== SYNE3 – Nesprin-3, Homo sapiens [Q6ZMZ3] (entries 1 to 181 of 362) ==

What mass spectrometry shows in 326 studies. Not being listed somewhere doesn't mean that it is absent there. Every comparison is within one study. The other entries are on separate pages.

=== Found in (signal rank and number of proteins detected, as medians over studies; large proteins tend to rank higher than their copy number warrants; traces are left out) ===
synovial membrane	no. 380 of 7000 (1 study)
pheochromocytoma cells	no. 440 of 3600 (1 study)
HFFF-TERT fibroblasts (Homo sapiens with human cytomegalovirus)	no. 630 of 5800 (1 study)
fibroblasts (Homo sapiens with Murine respirovirus)	no. 730 of 7300 (1 study)
NCI-H929 cells	no. 890 of 8500 (1 study)
endothelial colony forming cells	no. 900 of 8300 (1 study)
nasal mucosa	no. 700 of 4000 (1 study)
HFFF2 cells	no. 920 of 6700 (1 study)
skull bone marrow	no. 740 of 4300 (1 study)
synovial fibroblasts	no. 870 of 6000 (1 study)
fibroblasts	no. 1100 of 7000 (4 studies, 770 to 3100)
fibroblasts (Homo sapiens with Human betaherpesvirus 5)	no. 1100 of 6900 (1 study)
JJN-3 cells	no. 1200 of 8400 (1 study)
HFFF-TERT fibroblasts (Homo sapiens with Human betaherpesvirus 5)	no. 1100 of 7000 (2 studies, 880 to 1400)
MDA-MB-435 cells	no. 610 of 2000 (1 study)
HFFF-TERT fibroblasts	no. 1100 of 6900 (2 studies, 870 to 1400)
dermis	no. 700 of 2500 (2 studies, 280 to 1100)
HFFF-TERT fibroblasts (Homo sapiens with Vaccinia virus)	no. 1200 of 6900 (2 studies, 910 to 1500)
cultured adipocytes	no. 1100 of 6000 (1 study)
HFFF2 cells (Homo sapiens with Human betaherpesvirus 5)	no. 1200 of 6800 (1 study)
valve interstitial cells	no. 1300 of 7600 (1 study)
mesangial cells	no. 1300 of 6800 (1 study)
vertebra bone marrow	no. 1100 of 5400 (1 study)
THP-1 macrophages (Homo sapiens with Vaccinia virus)	no. 1300 of 7200 (1 study)
CD4+ T cells	no. 1400 of 7700 (3 studies, 1400 to 1700)
pelvis bone marrow	no. 1200 of 5500 (1 study)
LS180 cells	no. 1700 of 11000 (1 study)
endothelial cells	no. 520 of 1000 (1 study)
pelvis	no. 1300 of 5400 (1 study)
AML blasts	no. 1300 of 5800 (2 studies, 1200 to 1400)
CD4+ CAR-T cells	no. 1300 of 5100 (1 study)
brown adipocytes	no. 1000 of 3100 (1 study)
skin mast cells	no. 990 of 2900 (1 study)
melanoma	no. 1600 of 7300 (1 study)
pericytes	no. 1500 of 6500 (1 study)
peripheral blood mononuclear cells	no. 1400 of 6100 (4 studies, 660 to 3300)
pericytes (Homo sapiens with Severe acute respiratory syndrome coronavirus 2)	no. 1500 of 6500 (1 study)
1BR3-hTERT cells	no. 1600 of 7400 (1 study)
pericytes (Homo sapiens with Human immunodeficiency virus 1 with Severe acute respiratory syndrome coronavirus 2)	no. 1600 of 6500 (1 study)
vertebra	no. 1500 of 5700 (1 study)
adipose tissue mast cells	no. 1100 of 3000 (1 study)
foreskin fibroblasts	no. 1400 of 5100 (2 studies, 1000 to 1800)
peripheral blood AML blasts	no. 1500 of 5500 (1 study)
cholangiocytes	no. 1700 of 7500 (1 study)
SW480 and SW620 cells	no. 1200 of 3700 (1 study)
induced regulatory T cells	no. 1200 of 3500 (1 study)
RH36 cells	no. 1300 of 4300 (1 study)
fibroblasts (Homo sapiens with human cytomegalovirus)	no. 1700 of 6600 (1 study)
skin tumor	no. 1700 of 6500 (1 study)
dermal microvascular endothelial cells	no. 1700 of 6500 (1 study)
bone marrow plasma cells	no. 1400 of 4400 (2 studies, 1000 to 1800)
activated CD4+ T cells	no. 1300 of 3400 (1 study)
CD4+CCR6+ T cells	no. 1500 of 5000 (1 study)
peripheral blood leukemia cells	no. 1600 of 5600 (3 studies, 1600 to 2300)
pancreatic cancer cells	no. 1400 of 4000 (1 study)
skeletal muscle	no. 1600 of 5100 (1 study)
kidney endothelial cells	no. 2100 of 8500 (1 study)
testis	no. 1700 of 5700 (1 study)
CD8+ CAR-T cells	no. 1800 of 6400 (1 study)
LM2 cells	no. 2000 of 7400 (1 study)
lung endothelial cells	no. 2200 of 8500 (1 study)
leukemic stem/progenitor cells	no. 2100 of 7800 (1 study)
acute myeloid leukemia cells	no. 1600 of 4300 (1 study)
RPMI-8226 cells	no. 1900 of 6200 (2 studies, 1300 to 2600)
skull	no. 1600 of 4200 (2 studies, 1100 to 2100)
HL-60 cells	no. 1900 of 5800 (2 studies, 1400 to 2400)
HSMM-C3 cells	no. 1600 of 4100 (1 study)
umbilical vein endothelial cells	no. 1900 of 5600 (2 studies, 89 to 3600)
blood neutrophils	no. 1600 of 4200 (6 studies, 920 to 2400)
aortic endothelial cells	no. 2300 of 8600 (1 study)
NB4 cells	no. 1900 of 6000 (1 study)
OCI-AML3 cells	no. 2000 of 6000 (1 study)
tonsil	no. 1800 of 5000 (1 study)
memory T cells	no. 1900 of 5500 (1 study)
iPSC-derived astrocytes	no. 2100 of 6800 (3 studies, 260 to 3100)
HFF-1 cells	no. 2200 of 7200 (2 studies, 1900 to 2400)
U-87 MG cells	no. 2300 of 7900 (2 studies, 2200 to 2400)
liver sinusoidal endothelial cells	no. 2100 of 6800 (1 study)
iPSC-derived astrocytes (Homo sapiens with JC polyomavirus)	no. 2300 of 7600 (1 study)
monocytes (Homo sapiens with Zika virus)	no. 1400 of 2800 (1 study)
peripheral blood leukocytes	no. 1700 of 4100 (1 study)
SEM cells	no. 2400 of 8100 (1 study)
KMS-34 cells	no. 1800 of 4700 (1 study)
SW480 cells	no. 2400 of 8200 (4 studies, 2000 to 3000)
skin fibroblasts	no. 1800 of 4500 (3 studies, 1000 to 3000)
midbrain organoids	no. 2100 of 6300 (1 study)
T cells	no. 1800 of 4800 (4 studies, 1400 to 2300)
MOLM-13 cells	no. 2300 of 7600 (2 studies, 1700 to 2900)
EOL-1 cells	no. 2100 of 5900 (1 study)
SD-1 cells	no. 2000 of 5700 (1 study)
OCI-AML5 cells	no. 2100 of 5900 (1 study)
HFF-1 cells (Homo sapiens with Human betaherpesvirus 5)	no. 1900 of 5100 (1 study)
monocytes	no. 1500 of 2800 (3 studies, 1200 to 1500)
BT-549 cells	no. 2300 of 7000 (1 study)
Hs 578T cells	no. 2100 of 5800 (1 study)
brain endothelial cells	no. 2500 of 8500 (1 study)
mobilized peripheral blood CD34+ cells	no. 2500 of 8300 (1 study)
EA.hy926 cells	no. 2400 of 7900 (2 studies, 2100 to 2800)
U1 cells (Homo sapiens with Human immunodeficiency virus 1)	no. 2200 of 6400 (1 study)
naive T cells	no. 2000 of 5400 (1 study)
bone marrow mesenchymal stromal cells	no. 1900 of 4800 (2 studies, 1900 to 2000)
glioma stem cells	no. 2600 of 8500 (2 studies, 1100 to 4100)
RS4;11 cells	no. 2100 of 5800 (1 study)
RD cells	no. 2500 of 7700 (2 studies, 1900 to 3000)
breast	no. 2400 of 7300 (1 study)
U937 cells	no. 2200 of 5800 (5 studies, 1200 to 2800)
subcutaneous adipose tissue	no. 2000 of 4800 (2 studies, 820 to 3200)
liver endothelial cells	no. 2700 of 8400 (1 study)
adipocytes	no. 1800 of 3700 (2 studies, 1500 to 2100)
cardiac endothelial cells	no. 2700 of 8400 (1 study)
iPSC-derived endothelial cells	no. 2400 of 6700 (1 study)
occipital artery	no. 1900 of 4200 (1 study)
ML-2 cells	no. 2300 of 5800 (1 study)
skeletal muscle myotubes	no. 1700 of 3300 (1 study)
osteoblasts	no. 2600 of 7100 (1 study)
aortic smooth muscle cells	no. 2200 of 5300 (1 study)
T2 cells	no. 2100 of 4700 (1 study)
intermediate monocytes	no. 2000 of 4100 (1 study)
MDA-MB-468 cells	no. 3200 of 11000 (1 study)
chronic lymphocytic leukemia cells	no. 1900 of 3800 (3 studies, 1500 to 2500)
pleura	no. 2300 of 5500 (1 study)
CD34+ hematopoietic stem/progenitor cells	no. 2600 of 7000 (1 study)
MM.1S cells	no. 2400 of 5600 (6 studies, 960 to 3900)
mitral valve	no. 1700 of 3000 (1 study)
myotubes	no. 2200 of 4800 (1 study)
HUVEC	no. 2800 of 7500 (4 studies, 1300 to 4000)
KBM-7 cells	no. 2800 of 7500 (1 study)
temporal artery	no. 2100 of 4200 (1 study)
MV4-11 cells	no. 2700 of 6700 (5 studies, 1900 to 4000)
PL-21 cells	no. 2500 of 5700 (1 study)
bone marrow mesenchymal stem cells	no. 2400 of 5500 (2 studies, 1900 to 3000)
adrenal gland	no. 2700 of 6900 (2 studies, 2000 to 3400)
TEX cells	no. 2700 of 6800 (1 study)
lung	no. 1800 of 2900 (2 studies, 1500 to 2100)
PLB-985 cells	no. 2500 of 5900 (1 study)
Mono-Mac-6 cells	no. 2600 of 6000 (1 study)
TIG-3 cells	no. 2700 of 6700 (1 study)
MDA-MB-231 cells	no. 2800 of 7000 (9 studies, middle half 2200 to 3700)
THP-1 cells (Homo sapiens with Semliki Forest virus)	no. 2300 of 4900 (1 study)
hepatocytes	no. 2400 of 5200 (1 study)
neutrophils	no. 2100 of 3900 (2 studies, 970 to 3300)
T-ALL cells	no. 2900 of 7500 (1 study)
skin-derived mast cells	no. 2200 of 4100 (1 study)
THP-1 cells	no. 2600 of 5900 (12 studies, middle half 2200 to 3000)
TT cells	no. 3100 of 8100 (1 study)
OCI-Ly1 cells	no. 3100 of 7900 (1 study)
CD3+ T cells	no. 1900 of 3100 (1 study)
LPS141 cells	no. 3200 of 8200 (1 study)
articular chondrocytes	no. 3000 of 7200 (1 study)
thoracic aorta	no. 2900 of 6800 (1 study)
Ewing sarcoma cells	no. 3100 of 7300 (1 study)
MD55A3 cells	no. 3200 of 7700 (1 study)
OCI-AML2 cells	no. 2900 of 6100 (1 study)
gingival fibroblasts (Homo sapiens with Human alphaherpesvirus 1)	no. 2600 of 5200 (1 study)
Burkitt lymphoma tumor	no. 2600 of 4900 (1 study)
regulatory T cells	no. 2100 of 3100 (1 study)
K029A cells	no. 3000 of 6600 (1 study)
1321N1 cells	no. 3800 of 11000 (1 study)
MM6 cells	no. 2900 of 5900 (1 study)
MEL202 R625G-DEG cells	no. 3300 of 7900 (1 study)
oral squamous cell carcinoma	no. 2500 of 4600 (1 study)
macrophages	no. 2400 of 3900 (1 study)
MDA-MB-231-LM2 cells	no. 2900 of 5600 (1 study)
dermal fibroblasts	no. 2900 of 5900 (5 studies, 1600 to 5400)
meninges	no. 2200 of 3100 (1 study)
SeAx cells	no. 2300 of 3500 (1 study)
NCI-H660 cells	no. 3800 of 9500 (1 study)
LP-1 cells	no. 3500 of 8100 (1 study)
giant cell tumor of bone cells	no. 3300 of 7000 (1 study)
skin	no. 2400 of 3700 (7 studies, 1200 to 2800)
iPSC-derived macrophages	no. 2900 of 5300 (1 study)
ME-1 cells	no. 3000 of 5800 (1 study)
cultured cancer cells	no. 3600 of 8300 (1 study)
mesenchymal stem cells	no. 3300 of 6900 (2 studies, 2400 to 4200)
AMO-1 cells	no. 2900 of 5300 (1 study)
brain microvascular endothelial cells	no. 3200 of 6500 (2 studies, 2400 to 4100)
carotid atherosclerotic plaque	no. 2700 of 4400 (1 study)
head and neck squamous cell carcinoma tumor	no. 3800 of 9200 (1 study)
AML cells	no. 3000 of 5700 (3 studies, 1600 to 3100)
HepG2 cells	no. 3500 of 7700 (11 studies, middle half 3100 to 4800)
Jurkat cells	no. 3700 of 8400 (3 studies, 3600 to 5400)